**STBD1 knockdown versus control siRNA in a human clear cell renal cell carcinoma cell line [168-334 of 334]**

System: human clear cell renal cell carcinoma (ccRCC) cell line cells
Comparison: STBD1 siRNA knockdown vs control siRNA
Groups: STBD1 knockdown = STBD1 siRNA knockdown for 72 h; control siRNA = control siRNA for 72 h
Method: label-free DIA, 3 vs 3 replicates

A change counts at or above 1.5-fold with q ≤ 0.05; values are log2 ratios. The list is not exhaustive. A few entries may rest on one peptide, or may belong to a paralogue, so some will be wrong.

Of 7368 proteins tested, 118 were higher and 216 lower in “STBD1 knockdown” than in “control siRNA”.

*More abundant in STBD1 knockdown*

| Symbol | Accession | Log2 fold change | Replicates agreeing | q |
| --- | --- | --- | --- | --- |
| AMOTL2 | Q9Y2J4 | +0.7 | 3/3 | 0.006 |
| GABARAPL2 | P60520 | +0.7 | 3/3 | 0.001 |
| FLNC | Q14315 | +0.7 | 3/3 | 0.0003 |
| PITHD1 | Q9GZP4 | +0.7 | 3/3 | 0.03 |
| DHX37 | Q8IY37 | +0.7 | 3/3 | 0.002 |
| BICRA | Q9NZM4 | +0.7 | 3/3 | 0.04 |
| TSTD1 | Q8NFU3 | +0.7 | 3/3 | 0.04 |
| MRPL52 | Q86TS9 | +0.7 | 3/3 | 0.01 |
| DSG2 | Q14126 | +0.7 | 3/3 | 0.006 |
| R3HCC1 | Q9Y3T6 | +0.7 | 3/3 | 0.03 |
| SOX9 | P48436 | +0.7 | 3/3 | 0.004 |
| TNIP1 | Q15025 | +0.7 | 3/3 | 0.03 |
| OCC1 | Q8TAD7 | +0.7 | 3/3 | 0.006 |
| ANKRD52 | Q8NB46 | +0.7 | 3/3 | 0.008 |
| HIP1R | O75146 | +0.7 | 3/3 | 0.004 |
| DPH5 | Q9H2P9 | +0.6 | 3/3 | 0.003 |
| FAT1 | Q14517 | +0.6 | 3/3 | 0.02 |
| AKAP12 | Q02952 | +0.6 | 3/3 | 0.01 |
| KIF1C/KIF1B | O43896 | +0.6 | 3/3 | 0.004 |
| PRR11 | Q96HE9 | +0.6 | 3/3 | 0.05 |
| ECI1 | P42126 | +0.6 | 3/3 | 0.001 |
| POP7 | O75817 | +0.6 | 3/3 | 0.02 |
| GANAB | Q14697 | +0.6 | 3/3 | 0.0009 |
| POM121 | Q96HA1 | +0.6 | 3/3 | 0.03 |
| TGFBR2 | P37173 | +0.6 | 3/3 | 0.02 |
| RNASEH1 | O60930 | +0.6 | 3/3 | 0.008 |
| COX11 | Q9Y6N1 | +0.6 | 3/3 | 0.02 |
| PRDX4 | Q13162 | +0.6 | 3/3 | 0.003 |
| STK39 | Q9UEW8 | +0.6 | 3/3 | 0.006 |
| STAP2 | Q9UGK3 | +0.6 | 3/3 | 0.05 |
| AK4 | P27144 | +0.6 | 3/3 | 0.009 |
| PDCL3 | Q9H2J4 | +0.6 | 3/3 | 0.002 |
| SLC23A2 | Q9UGH3 | +0.6 | 3/3 | 0.03 |
| CLNS1A | P54105 | +0.6 | 3/3 | 0.005 |
| NME2 | P22392 | +0.6 | 3/3 | 0.02 |

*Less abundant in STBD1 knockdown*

| Symbol | Accession | Log2 fold change | Replicates agreeing | q |
| --- | --- | --- | --- | --- |
| MDN1 | Q9NU22 | -0.9 | 3/3 | 0.004 |
| MRM2 | Q9UI43 | -0.9 | 3/3 | 0.04 |
| LYSMD1 | Q96S90 | -0.9 | 3/3 | 0.03 |
| ARID1B | Q8NFD5 | -0.9 | 3/3 | 0.01 |
| RPRD1A | Q96P16 | -0.9 | 3/3 | 0.0004 |
| CCND1 | P24385 | -0.9 | 3/3 | 0.001 |
| MBLAC2 | Q68D91 | -0.9 | 3/3 | 0.002 |
| VRK3 | Q8IV63 | -0.9 | 3/3 | 0.05 |
| ELP4 | Q96EB1 | -0.9 | 3/3 | 0.04 |
| GOLGA5 | Q8TBA6 | -0.9 | 3/3 | 0.001 |
| APOBEC3F | Q8IUX4 | -0.9 | 3/3 | 0.02 |
| TFAP2A | P05549 | -0.9 | 3/3 | 0.0009 |
| KLC2 | Q9H0B6 | -0.9 | 3/3 | 0.0009 |
| CD70 | P32970 | -0.8 | 3/3 | 0.002 |
| NAV2 | Q8IVL1 | -0.8 | 3/3 | 0.01 |
| CDC42EP2 | O14613 | -0.8 | 3/3 | 0.005 |
| JAK1 | P23458 | -0.8 | 3/3 | 0.0007 |
| PHLDA1 | Q8WV24 | -0.8 | 3/3 | 0.003 |
| AMPD3 | Q01432 | -0.8 | 3/3 | 0.02 |
| NEK3 | P51956 | -0.8 | 3/3 | 0.03 |
| CCDC174 | Q6PII3 | -0.8 | 3/3 | 0.04 |
| PLAU | P00749 | -0.8 | 3/3 | 0.002 |
| NAA40 | Q86UY6 | -0.8 | 3/3 | 0.009 |
| C1D | Q13901 | -0.8 | 2/2 | 0.02 |
| FAM234B | A2RU67 | -0.8 | 3/3 | 0.02 |
| TMBIM6 | P55061 | -0.8 | 3/3 | 0.02 |
| RABGAP1L/RABGAP1 | B7ZAP0 | -0.8 | 3/3 | 0.01 |
| CAMK1D | Q8IU85 | -0.8 | 3/3 | 0.01 |
| SESN2 | P58004 | -0.8 | 3/3 | 0.02 |
| IL1B | P01584 | -0.8 | 3/3 | 0.05 |
| SRXN1 | Q9BYN0 | -0.8 | 3/3 | 0.003 |
| VANGL1 | Q8TAA9 | -0.8 | 3/3 | 0.04 |
| RCE1 | Q9Y256 | -0.8 | 3/3 | 0.01 |
| FER | P16591 | -0.8 | 3/3 | 0.05 |
| GOLGB1 | Q14789 | -0.8 | 3/3 | 0.0005 |
| SERPINE1 | P05121 | -0.8 | 3/3 | 0.0005 |
| TMEM160 | Q9NX00 | -0.8 | 3/3 | 0.02 |
| PRKRA | O75569 | -0.8 | 3/3 | 0.0004 |
| ABTB2 | Q8N961 | -0.8 | 3/3 | 0.02 |
| SAMD4A | Q9UPU9 | -0.8 | 3/3 | 0.03 |
| CCPG1 | Q9ULG6 | -0.8 | 3/3 | 0.03 |
| MOCS3 | O95396 | -0.8 | 3/3 | 0.005 |
| MMP3 | P08254 | -0.8 | 3/3 | 0.0006 |
| HLA-E | P13747 | -0.8 | 3/3 | 0.02 |
| CCDC97 | Q96F63 | -0.8 | 3/3 | 0.01 |
| GPKOW | Q92917 | -0.8 | 3/3 | 0.0005 |
| FLCN | Q8NFG4 | -0.7 | 3/3 | 0.006 |
| GDPD1 | Q8N9F7 | -0.7 | 3/3 | 0.02 |
| ZNF318 | Q5VUA4 | -0.7 | 3/3 | 0.009 |
| LENG1 | Q96BZ8 | -0.7 | 3/3 | 0.006 |
| SNX16 | P57768 | -0.7 | 3/3 | 0.01 |
| SECISBP2L | Q93073 | -0.7 | 3/3 | 0.03 |
| FAM133B/FAM133A | Q5BKY9 | -0.7 | 3/3 | 0.008 |
| DNAJB14 | Q8TBM8 | -0.7 | 3/3 | 0.02 |
| THEM4 | Q5T1C6 | -0.7 | 3/3 | 0.03 |
| SH3KBP1 | Q96B97 | -0.7 | 3/3 | 0.0007 |
| MORC2 | Q9Y6X9 | -0.7 | 3/3 | 0.006 |
| RSAD1 | Q9HA92 | -0.7 | 3/3 | 0.04 |
| UPF3B | Q9BZI7 | -0.7 | 3/3 | 0.006 |
| CCDC50 | Q8IVM0 | -0.7 | 3/3 | 0.002 |
| GALNT2 | Q10471 | -0.7 | 3/3 | 0.001 |
| PPP1R21 | Q6ZMI0 | -0.7 | 3/3 | 0.004 |
| PRDM10 | Q9NQV6 | -0.7 | 3/3 | 0.02 |
| DCP1A | Q9NPI6 | -0.7 | 3/3 | 0.004 |
| FGF2 | P09038 | -0.7 | 3/3 | 0.01 |
| GUF1 | Q8N442 | -0.7 | 3/3 | 0.03 |
| S100A10 | P60903 | -0.7 | 3/3 | 0.001 |
| KLF13 | Q9Y2Y9 | -0.7 | 3/3 | 0.03 |
| VEZT | Q9HBM0 | -0.7 | 3/3 | 0.01 |
| POLR3F | Q9H1D9 | -0.7 | 3/3 | 0.008 |
| MAP7D3 | Q8IWC1 | -0.7 | 3/3 | 0.006 |
| SEC62 | Q99442 | -0.7 | 3/3 | 0.0006 |
| CCDC25 | Q86WR0 | -0.7 | 3/3 | 0.001 |
| PLEKHA1 | Q9HB21 | -0.7 | 3/3 | 0.03 |
| PLEKHG4 | Q58EX7 | -0.7 | 3/3 | 0.05 |
| PRRC2C | Q9Y520 | -0.7 | 3/3 | 0.0004 |
| TRIM16 | O95361 | -0.7 | 3/3 | 0.02 |
| DOCK10 | Q96BY6 | -0.7 | 3/3 | 0.02 |
| EFCAB14 | O75071 | -0.7 | 3/3 | 0.03 |
| C14orf119 | Q9NWQ9 | -0.7 | 3/3 | 0.02 |
| CSTF2T | Q9H0L4 | -0.7 | 3/3 | 0.01 |
| LYN | P07948 | -0.7 | 3/3 | 0.006 |
| MMADHC | Q9H3L0 | -0.7 | 3/3 | 0.01 |
| SERPINB9 | P50453 | -0.7 | 3/3 | 0.01 |
| F13A1 | P00488 | -0.7 | 3/3 | 0.03 |
| HGSNAT | Q68CP4 | -0.7 | 3/3 | 0.04 |
| ADI1 | Q9BV57 | -0.7 | 3/3 | 0.02 |
| DAB2 | P98082 | -0.7 | 3/3 | 0.004 |
| GOLGA4 | Q13439 | -0.7 | 3/3 | 0.009 |
| S100A3 | P33764 | -0.7 | 3/3 | 0.02 |
| SCD | O00767 | -0.7 | 3/3 | 0.02 |
| POGLUT1 | Q8NBL1 | -0.6 | 3/3 | 0.004 |
| CACNA2D1 | P54289 | -0.6 | 3/3 | 0.01 |
| TPBG | Q13641 | -0.6 | 3/3 | 0.006 |
| EVA1A | Q9H8M9 | -0.6 | 3/3 | 0.01 |
| HOOK3 | Q86VS8 | -0.6 | 3/3 | 0.0007 |
| ASAP2/ASAP1 | O43150 | -0.6 | 3/3 | 0.03 |
| FLOT1 | O75955 | -0.6 | 3/3 | 0.001 |
| MMP14 | P50281 | -0.6 | 3/3 | 0.001 |
| CROCC | Q5TZA2 | -0.6 | 3/3 | 0.02 |
| MTNAP1 | Q9BSJ5 | -0.6 | 3/3 | 0.01 |
| HIP1 | O00291 | -0.6 | 3/3 | 0.02 |
| LARP4 | Q71RC2 | -0.6 | 3/3 | 0.0009 |
| FADS1 | O60427 | -0.6 | 3/3 | 0.01 |
| SASH1 | O94885 | -0.6 | 3/3 | 0.05 |
| GCC2 | Q8IWJ2 | -0.6 | 3/3 | 0.002 |
| SNX18 | Q96RF0 | -0.6 | 3/3 | 0.02 |
| COX16 | Q9P0S2 | -0.6 | 3/3 | 0.04 |
| PAM | P19021 | -0.6 | 3/3 | 0.03 |
| GTPBP2 | Q9BX10 | -0.6 | 3/3 | 0.04 |
| CDH13 | P55290 | -0.6 | 3/3 | 0.004 |
| FAM120A | Q9NZB2 | -0.6 | 3/3 | 0.002 |
| AGAP1 | Q9UPQ3 | -0.6 | 3/3 | 0.03 |
| MEPCE | Q7L2J0 | -0.6 | 3/3 | 0.0009 |
| SMAD1/SMAD5 | Q15797 | -0.6 | 3/3 | 0.03 |
| PTGR3 | Q8N4Q0 | -0.6 | 3/3 | 0.04 |
| TBC1D10B | Q4KMP7 | -0.6 | 3/3 | 0.05 |
| UACA | Q9BZF9 | -0.6 | 3/3 | 0.009 |
| CALCOCO1 | Q9P1Z2 | -0.6 | 3/3 | 0.02 |
| RYBP | Q8N488 | -0.6 | 3/3 | 0.03 |
| FRMD4A | Q9P2Q2 | -0.6 | 3/3 | 0.02 |
| SPEN | Q96T58 | -0.6 | 3/3 | 0.01 |
| SLC35B2 | Q8TB61 | -0.6 | 3/3 | 0.005 |
| PPP2R1B | P30154 | -0.6 | 3/3 | 0.01 |
| SERPINB8 | P50452 | -0.6 | 3/3 | 0.03 |
| AKAP10 | O43572 | -0.6 | 3/3 | 0.003 |
| IL6ST | P40189 | -0.6 | 3/3 | 0.009 |
| CTDSP1 | Q9GZU7 | -0.6 | 3/3 | 0.02 |
| UBE2D1/UBE2D4 | P51668 | -0.6 | 3/3 | 0.007 |
| RBM25 | P49756 | -0.6 | 3/3 | 0.001 |
| CDKN1A | P38936 | -0.6 | 3/3 | 0.002 |
| MTG1 | Q9BT17 | -0.6 | 3/3 | 0.02 |